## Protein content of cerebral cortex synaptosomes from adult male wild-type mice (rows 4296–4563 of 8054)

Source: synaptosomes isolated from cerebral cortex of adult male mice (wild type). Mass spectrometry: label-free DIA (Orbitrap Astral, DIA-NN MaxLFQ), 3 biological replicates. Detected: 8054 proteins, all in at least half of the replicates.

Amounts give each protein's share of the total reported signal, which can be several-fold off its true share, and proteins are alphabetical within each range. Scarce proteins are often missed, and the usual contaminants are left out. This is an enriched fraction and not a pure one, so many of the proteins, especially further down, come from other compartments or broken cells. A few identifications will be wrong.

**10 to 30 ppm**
  Aktip, AKT-interacting protein	known location: cytoplasm and cell membrane
  Bltp3b, Bridge-like lipid transfer protein family member 3B	known location: cytoplasm and cytosol
  Dars2, Aspartate--tRNA ligase, mitochondrial	known location: mitochondrion
  Fam168a, Protein FAM168A
  Glmn, Glomulin
  Jagn1, Protein jagunal homolog 1	known location: endoplasmic reticulum
  Jmy, Junction-mediating and -regulatory protein	known location: nucleus and cytoplasmic vesicle
  Keap1, Kelch-like ECH-associated protein 1	known location: cytoplasm and nucleus
  Lrrc49, Leucine-rich repeat-containing protein 49	known location: cytoplasm and cytoskeleton
  Mrpl53, Large ribosomal subunit protein mL53	known location: mitochondrion
  Rcan2, Calcipressin-2
  Rcn1, Reticulocalbin-1	known location: endoplasmic reticulum
  Uba2, SUMO-activating enzyme subunit 2	known location: cytoplasm and nucleus
  Ubr2, E3 ubiquitin-protein ligase UBR2	known location: nucleus and chromosome
  Yipf6, Protein YIPF6	known location: Golgi

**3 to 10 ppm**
  5031439G07Rik
  Abcf3, ATP-binding cassette sub-family F member 3
  Acad11, Acyl-CoA dehydrogenase family member 11	known location: peroxisome and mitochondrion
  Acad12
  Actmap, Actin maturation protease	known location: cytoplasm
  Acvr1b, Activin receptor type-1B	known location: cell membrane
  Adgrg1, Adhesion G-protein coupled receptor G1	known location: cell membrane and secreted
  Agps, Alkyldihydroxyacetonephosphate synthase, peroxisomal	known location: peroxisome
  Aig1, Androgen-induced gene 1 protein	known location: cell membrane
  Akap9, A-kinase anchor protein 9	known location: Golgi and cytoplasm
  Ano10, Anoctamin-10	known location: cell membrane
  Arhgap33, Rho GTPase-activating protein 33	known location: cell membrane
  Arl6, ADP-ribosylation factor-like protein 6	known location: cell projection and cilium membrane
  As3mt, Arsenite methyltransferase	known location: cytoplasm and cytosol
  Atg4b, Cysteine protease ATG4B	known location: cytoplasm and cytosol
  B4gat1, Beta-1,4-glucuronyltransferase 1	known location: Golgi
  Bag1, BAG family molecular chaperone regulator 1	known location: nucleus and cytoplasm
  Bbs2, BBSome complex member BBS2	known location: cell projection and cilium membrane
  Bcar1, Breast cancer anti-estrogen resistance protein 1	known location: cell junction and focal adhesion
  Bclaf1, Bcl-2-associated transcription factor 1	known location: cytoplasm and nucleus
  Bok, Bcl-2-related ovarian killer protein	known location: mitochondrion and endoplasmic reticulum
  Bola2, BolA-like protein 2	known location: cytoplasm and nucleus
  Borcs5, BLOC-1-related complex subunit 5	known location: lysosome
  Bzw2
  Cavin1, Caveolae-associated protein 1	known location: membrane and caveola
  Cbx3, Chromobox protein homolog 3	known location: nucleus
  Ccar2, Cell cycle and apoptosis regulator protein 2	known location: nucleus and cytoplasm
  Ccdc25, Coiled-coil domain-containing protein 25	known location: cell membrane and endomembrane system
  Ccdc28a
  Cckbr, Gastrin/cholecystokinin type B receptor	known location: cell membrane
  Ccnyl1, Cyclin-Y-like protein 1	known location: cell membrane
  Cdc37l1, Hsp90 co-chaperone Cdc37-like 1	known location: cytoplasm
  Cdh4, Cadherin-4	known location: cell membrane
  Cdh6, Cadherin-6	known location: cell membrane
  Cers2, Ceramide synthase 2	known location: endoplasmic reticulum
  Cert1, Ceramide transfer protein	known location: cytoplasm and Golgi
  Chmp1b2, Charged multivesicular body protein 1B2	known location: cytoplasm and cytosol
  Chst2, Carbohydrate sulfotransferase 2	known location: Golgi
  Ckm, Creatine kinase M-type	known location: cytoplasm
  Clmp, CXADR-like membrane protein	known location: cell junction and tight junction
  Cmtr1, Cap-specific mRNA (nucleoside-2'-O-)-methyltransferase 1	known location: nucleus
  Cnot7, CCR4-NOT transcription complex subunit 7	known location: nucleus and cytoplasm
  Cog2, Conserved oligomeric Golgi complex subunit 2	known location: Golgi
  Cog6, Conserved oligomeric Golgi complex subunit 6	known location: Golgi
  Cp, Ceruloplasmin	known location: secreted
  Cpeb3, Cytoplasmic polyadenylation element-binding protein 3	known location: cytoplasm and nucleus
  Cspg4, Chondroitin sulfate proteoglycan 4	known location: cell membrane and apical cell membrane
  Cyp2j9
  Dcaf11, DDB1- and CUL4-associated factor 11
  Dcaf8, DDB1- and CUL4-associated factor 8	known location: nucleus and cytoplasm
  Dcun1d2, DCN1-like protein 2	known location: cytoplasm and nucleus
  Ddrgk1, DDRGK domain-containing protein 1	known location: endoplasmic reticulum
  Dennd1a, DENN domain-containing protein 1A	known location: cytoplasmic vesicle and clathrin-coated vesicle membrane
  Dhx57, Putative ATP-dependent RNA helicase DHX57
  Dis3, Exosome complex exonuclease RRP44	known location: cytoplasm and nucleus
  Doc2b, Double C2-like domain-containing protein beta	known location: cytoplasm and cytoplasmic granule
  Dpcd, Protein DPCD
  Dpy19l1, Protein C-mannosyl-transferase DPY19L1	known location: endoplasmic reticulum
  Dstyk, Dual serine/threonine and tyrosine protein kinase	known location: cytoplasm and cell membrane
  Dtd2, D-aminoacyl-tRNA deacylase 2	known location: cytoplasm
  Dvl1, Segment polarity protein dishevelled homolog DVL-1	known location: cell membrane and cytoplasm
  Efl1, Elongation factor-like GTPase 1
  Efnb2, Ephrin-B2	known location: cell membrane and cell junction
  Emc10, ER membrane protein complex subunit 10	known location: secreted and endoplasmic reticulum
  Emc4, ER membrane protein complex subunit 4	known location: endoplasmic reticulum
  Epha5, Ephrin type-A receptor 5	known location: cell membrane and cell projection
  Ephx4, Epoxide hydrolase 4	known location: membrane
  Ergic3, Endoplasmic reticulum-Golgi intermediate compartment protein 3	known location: endoplasmic reticulum and Golgi
  Ermp1, Endoplasmic reticulum metallopeptidase 1	known location: endoplasmic reticulum
  Fam110b, Protein FAM110B	known location: cytoplasm and cytoskeleton
  Farp2, FERM, ARHGEF and pleckstrin domain-containing protein 2
  Fastkd2, FAST kinase domain-containing protein 2, mitochondrial	known location: mitochondrion
  Faxc, Failed axon connections homolog	known location: membrane
  Fbxl15, F-box/LRR-repeat protein 15	known location: cytoplasm
  Fem1c, Protein fem-1 homolog C
  Fermt3, Fermitin family homolog 3	known location: cell projection and podosome
  Fgb, Fibrinogen beta chain	known location: secreted
  Fhip2a, FHF complex subunit HOOK interacting protein 2A
  Fndc3a, Fibronectin type-III domain-containing protein 3A	known location: Golgi
  Fntb, Protein farnesyltransferase subunit beta
  Foxred1, FAD-dependent oxidoreductase domain-containing protein 1	known location: mitochondrion
  Frmd8, FERM domain-containing protein 8	known location: cytoplasm and cytosol
  Fuca1, Tissue alpha-L-fucosidase	known location: lysosome
  Galk2, N-acetylgalactosamine kinase
  Gamt, Guanidinoacetate N-methyltransferase	known location: cell projection and microvillus
  Ganc, Neutral alpha-glucosidase C
  Gatm, Glycine amidinotransferase, mitochondrial	known location: mitochondrion
  Gbp9
  Get1, Guided entry of tail-anchored proteins factor 1	known location: endoplasmic reticulum
  Gfpt1, Glutamine--fructose-6-phosphate aminotransferase [isomerizing] 1
  Ggact, Gamma-glutamylaminecyclotransferase
  Gla, Alpha-galactosidase A	known location: lysosome
  Gnpat, Dihydroxyacetone phosphate acyltransferase	known location: peroxisome
  Golga4, Golgin subfamily A member 4	known location: cytoplasm and Golgi
  Gpc6, Glypican-6	known location: cell membrane and secreted
  Gpcpd1, Glycerophosphocholine phosphodiesterase GPCPD1	known location: cytoplasm and cytosol
  Grm8, Metabotropic glutamate receptor 8	known location: cell membrane
  Hapln3, Hyaluronan and proteoglycan link protein 3	known location: secreted and extracellular space
  Hhatl, Protein-cysteine N-palmitoyltransferase HHAT-like protein	known location: endoplasmic reticulum
  Hnrnpul1, Heterogeneous nuclear ribonucleoprotein U-like protein 1	known location: nucleus
  Htra1, Serine protease HTRA1	known location: cell membrane and secreted
  Iah1, Isoamyl acetate-hydrolyzing esterase 1 homolog
  Ilf3, Interleukin enhancer-binding factor 3	known location: nucleus and nucleolus
  Ilkap, Integrin-linked kinase-associated serine/threonine phosphatase 2C	known location: cytoplasm
  Itfg2, KICSTOR complex protein ITFG2	known location: lysosome
  Jakmip3, Janus kinase and microtubule-interacting protein 3	known location: Golgi
  Jam2, Junctional adhesion molecule B	known location: cell membrane and cell junction
  Jph1, Junctophilin-1	known location: cell membrane and endoplasmic reticulum
  Kcnab3, Voltage-gated potassium channel subunit beta-3	known location: cytoplasm
  Kdelr2, ER lumen protein-retaining receptor 2	known location: endoplasmic reticulum and Golgi
  Kiaa0319l, Dyslexia-associated protein KIAA0319-like protein	known location: cytoplasmic granule membrane and Golgi
  Klc4, Kinesin light chain 4	known location: cytoplasm and cytoskeleton
  Klhl5
  Ksr1, Kinase suppressor of Ras 1	known location: cytoplasm and membrane
  Ksr2, Kinase suppressor of Ras 2	known location: cytoplasm and membrane
  Lrba, Lipopolysaccharide-responsive and beige-like anchor protein	known location: cell membrane and endoplasmic reticulum
  Lrrfip1, Leucine-rich repeat flightless-interacting protein 1	known location: nucleus and cytoplasm
  Maged2
  Mal, Myelin and lymphocyte protein	known location: membrane and cell membrane
  Manea, Glycoprotein endo-alpha-1,2-mannosidase	known location: Golgi
  Maneal, Glycoprotein endo-alpha-1,2-mannosidase-like protein	known location: Golgi
  Map3k13, Mitogen-activated protein kinase kinase kinase 13	known location: cytoplasm and membrane
  Map4k2, Mitogen-activated protein kinase kinase kinase kinase 2	known location: cytoplasm and basolateral cell membrane
  Mapk4, Mitogen-activated protein kinase 4	known location: cytoplasm and nucleus
  Mcoln1, Mucolipin-1	known location: late endosome membrane and lysosome
  Mipep, Mitochondrial intermediate peptidase	known location: mitochondrion
  Mmp17, Matrix metalloproteinase-17	known location: cell membrane and secreted
  Mob2, MOB kinase activator 2	known location: nucleus and cytoplasm
  Mrpl40, Large ribosomal subunit protein mL40	known location: mitochondrion
  Mrpl43, Large ribosomal subunit protein mL43	known location: mitochondrion
  Mrpl47, Large ribosomal subunit protein uL29m	known location: mitochondrion
  Mrpl58, Large ribosomal subunit protein mL62	known location: mitochondrion
  Mrps11, Small ribosomal subunit protein uS11m	known location: mitochondrion
  Msmo1, Methylsterol monooxygenase 1	known location: endoplasmic reticulum
  Mta2, Metastasis-associated protein MTA2	known location: nucleus
  Mvb12b, Multivesicular body subunit 12B	known location: endosome and late endosome membrane
  Myo1c, Unconventional myosin-Ic	known location: cytoplasm and nucleus
  Nanp, N-acylneuraminate-9-phosphatase
  Ndn, Necdin	known location: cytoplasm and nucleus
  Nhsl2, NHS-like protein 2
  Noa1, Nitric oxide-associated protein 1	known location: mitochondrion
  Nptx2, Neuronal pentraxin-2	known location: secreted
  Ntaq1, Protein N-terminal glutamine amidohydrolase	known location: cytoplasm and cytosol
  Nudcd1, NudC domain-containing protein 1	known location: cytoplasm and nucleus
  Nudt16, U8 snoRNA-decapping enzyme	known location: nucleus and nucleolus
  Nufip2, FMR1-interacting protein NUFIP2	known location: nucleus and cytoplasm
  Nup188, Nucleoporin NUP188	known location: nucleus and nuclear pore complex
  Osgep, tRNA N6-adenosine threonylcarbamoyltransferase	known location: cytoplasm and nucleus
  Ostf1, Osteoclast-stimulating factor 1	known location: cytoplasm
  Otud6b, Deubiquitinase OTUD6B
  Oxnad1, Oxidoreductase NAD-binding domain-containing protein 1
  Pabpc6
  Pank2, Pantothenate kinase 2, mitochondrial	known location: cytoplasm and cytosol
  Pars2, Probable proline--tRNA ligase, mitochondrial	known location: mitochondrion
  Patl1, Protein PAT1 homolog 1	known location: cytoplasm and p-body
  Pde12, 2',5'-phosphodiesterase 12	known location: mitochondrion
  Phka1, Phosphorylase b kinase regulatory subunit alpha, skeletal muscle isoform	known location: cell membrane
  Phlpp1, PH domain leucine-rich repeat-containing protein phosphatase 1	known location: cytoplasm and membrane
  Pianp, PILR alpha-associated neural protein	known location: membrane
  Pigu, GPI-anchor transamidase component PIGU	known location: endoplasmic reticulum
  Pla2g7, Platelet-activating factor acetylhydrolase	known location: secreted and extracellular space
  Plekhb1, Pleckstrin homology domain-containing family B member 1	known location: membrane and cytoplasm
  Plekhm2, Pleckstrin homology domain-containing family M member 2	known location: cytoplasm and lysosome
  Plpp1, Phospholipid phosphatase 1	known location: cell membrane and apical cell membrane
  Pnpla6, Patatin-like phospholipase domain-containing protein 6	known location: endoplasmic reticulum
  Podxl2, Podocalyxin-like protein 2	known location: membrane
  Ppih, Peptidyl-prolyl cis-trans isomerase H	known location: nucleus and cytoplasm
  Prps1l1
  Psmd10, 26S proteasome non-ATPase regulatory subunit 10	known location: cytoplasm and nucleus
  Psmg1, Proteasome assembly chaperone 1	known location: cytoplasm and endoplasmic reticulum
  Ptprm, Receptor-type tyrosine-protein phosphatase mu	known location: cell membrane
  Puf60, Poly(U)-binding-splicing factor PUF60	known location: nucleus
  Rabac1, Prenylated Rab acceptor protein 1	known location: cell membrane and cytoplasm
  Rapgef1
  Rasgrp1, RAS guanyl-releasing protein 1	known location: cytoplasm and cytosol
  Rbm39, RNA-binding protein 39	known location: nucleus
  Rcc2, Protein RCC2	known location: nucleus and nucleolus
  Rmnd5a, E3 ubiquitin-protein ligase RMND5A	known location: nucleus and nucleoplasm
  Rnf123, E3 ubiquitin-protein ligase RNF123	known location: cytoplasm
  Rps6ka1, Ribosomal protein S6 kinase alpha-1	known location: nucleus and cytoplasm
  Rps6ka5, Ribosomal protein S6 kinase alpha-5	known location: nucleus
  Saraf, Store-operated calcium entry-associated regulatory factor	known location: endoplasmic reticulum
  Scaper
  Scfd2, Sec1 family domain-containing protein 2
  Scrg1, Scrapie-responsive protein 1	known location: secreted
  Serac1, Protein SERAC1	known location: mitochondrion and endoplasmic reticulum
  Serpinb9
  Setd3, Actin-histidine N-methyltransferase	known location: cytoplasm and nucleus
  Sf3a1, Splicing factor 3A subunit 1	known location: nucleus
  Sf3b3, Splicing factor 3B subunit 3	known location: nucleus
  Sgsm2, Small G protein signaling modulator 2	known location: cytoplasm and melanosome
  Shf, SH2 domain-containing adapter protein F
  Slc12a9, Solute carrier family 12 member 9	known location: cell membrane and lysosome
  Slc13a5, Na(+)/citrate cotransporter	known location: cell membrane
  Slc25a32, Solute carrier family 25 member 32	known location: mitochondrion
  Slc35b4, Nucleotide sugar transporter SLC35B4	known location: endoplasmic reticulum
  Slc35f6, Solute carrier family 35 member F6	known location: mitochondrion and lysosome
  Slc4a2, Anion exchange protein 2	known location: apical cell membrane and basolateral cell membrane
  Slc5a3, Sodium/myo-inositol cotransporter	known location: apical cell membrane and basolateral cell membrane
  Smad2, Mothers against decapentaplegic homolog 2	known location: cytoplasm and nucleus
  Smim12, Small integral membrane protein 12	known location: membrane
  Smpd4, Sphingomyelin phosphodiesterase 4	known location: endoplasmic reticulum and Golgi
  Snrnp200, U5 small nuclear ribonucleoprotein 200 kDa helicase	known location: nucleus
  Snrpe, Small nuclear ribonucleoprotein E	known location: cytoplasm and cytosol
  Snrpg, Small nuclear ribonucleoprotein G	known location: cytoplasm and cytosol
  Snx32, Sorting nexin-32
  Snx7, Sorting nexin-7	known location: early endosome membrane
  Spcs3, Signal peptidase complex subunit 3	known location: endoplasmic reticulum
  Spock2, Testican-2	known location: secreted and extracellular space
  Srp14, Signal recognition particle 14 kDa protein	known location: cytoplasm
  Srp68, Signal recognition particle subunit SRP68	known location: cytoplasm and nucleus
  Srpra, Signal recognition particle receptor subunit alpha	known location: endoplasmic reticulum
  Stmn2, Stathmin-2	known location: cytoplasm and perinuclear region
  Strbp, Spermatid perinuclear RNA-binding protein	known location: cytoplasm and cytoskeleton
  Stx18, Syntaxin-18	known location: endoplasmic reticulum and Golgi
  Stx2, Syntaxin-2	known location: membrane
  Susd2, Sushi domain-containing protein 2	known location: cell membrane
  Syap1, Synapse-associated protein 1	known location: cytoplasm and perinuclear region
  Tamalin, General receptor for phosphoinositides 1-associated scaffold protein	known location: cytoplasm and perinuclear region
  Tenm3, Teneurin-3	known location: cell membrane and cell projection
  Tha1
  Thyn1, Thymocyte nuclear protein 1	known location: nucleus
  Tmem119, Transmembrane protein 119	known location: cell membrane and cytoplasm
  Tmem175, Endosomal/lysosomal proton channel TMEM175	known location: endosome membrane and lysosome
  Tmem214, Transmembrane protein 214	known location: endoplasmic reticulum
  Tmem41b, Transmembrane protein 41B	known location: endoplasmic reticulum and endomembrane system
  Tmem47, Transmembrane protein 47	known location: membrane and cell junction
  Tmem62, Transmembrane protein 62	known location: membrane
  Tmem63b, Mechanosensitive cation channel TMEM63B	known location: cell membrane and endoplasmic reticulum
  Tmem87a, Transmembrane protein 87A	known location: cell membrane and Golgi
  Tmem9, Proton-transporting V-type ATPase complex assembly regulator TMEM9	known location: lysosome and late endosome membrane
  Tnfaip8l3, Tumor necrosis factor alpha-induced protein 8-like protein 3	known location: cytoplasm and cell membrane
  Tomm7, Mitochondrial import receptor subunit TOM7 homolog	known location: mitochondrion
  Tpd52l1, Tumor protein D53
  Tra2a, Transformer-2 protein homolog alpha	known location: nucleus
  Trappc13, Trafficking protein particle complex subunit 13
  Trhde, Thyrotropin-releasing hormone-degrading ectoenzyme	known location: membrane
  Ttc3, E3 ubiquitin-protein ligase TTC3	known location: nucleus and cytoplasm
  Tubgcp2, Gamma-tubulin complex component 2	known location: cytoplasm and cytoskeleton
  Usp11, Ubiquitin carboxyl-terminal hydrolase 11	known location: nucleus and cytoplasm
  Usp25, Ubiquitin carboxyl-terminal hydrolase 25	known location: cytoplasm and nucleus
  Vcpkmt, Protein N-lysine methyltransferase METTL21D	known location: cytoplasm
  Vps37b, Vacuolar protein sorting-associated protein 37B	known location: late endosome membrane
  Wars2, Tryptophan--tRNA ligase, mitochondrial	known location: mitochondrion
  Washc2, WASH complex subunit 2	known location: early endosome membrane and cell membrane
  Wdr81, WD repeat-containing protein 81	known location: early endosome membrane and late endosome membrane
  Wdr91, WD repeat-containing protein 91	known location: early endosome membrane and late endosome membrane
  Wwc1, Protein KIBRA	known location: cytoplasm and perinuclear region
  Xrn1, 5'-3' exoribonuclease 1	known location: cytoplasm
  Ybx1, Y-box-binding protein 1	known location: cytoplasm and nucleus
  Yes1, Tyrosine-protein kinase Yes	known location: cell membrane and cytoplasm
  Zc3h15, Zinc finger CCCH domain-containing protein 15	known location: cytoplasm and nucleus
  Zswim8, Zinc finger SWIM domain-containing protein 8	known location: cytoplasm and cytosol